**MAPK8 – Stress-activated protein kinase JNK in Sus scrofa [ENSSSCP00000030604.4]**

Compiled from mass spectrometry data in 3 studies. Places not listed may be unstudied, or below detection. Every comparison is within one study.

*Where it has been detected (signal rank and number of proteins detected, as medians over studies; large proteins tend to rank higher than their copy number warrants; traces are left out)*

anterior pituitary cells; #2700 of 6400 (1 study)
pancreas; #4000 of 6000 (1 study)

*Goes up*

6 months vs 0 months old, large-body Lijiang pigs — longissimus dorsi muscle of large-body Lijiang pigs — 1.6× (n=3)
6 months vs 0 months old, small-body Lijiang pigs — longissimus dorsi muscle of small-body Lijiang pigs — 2.2× (n=3)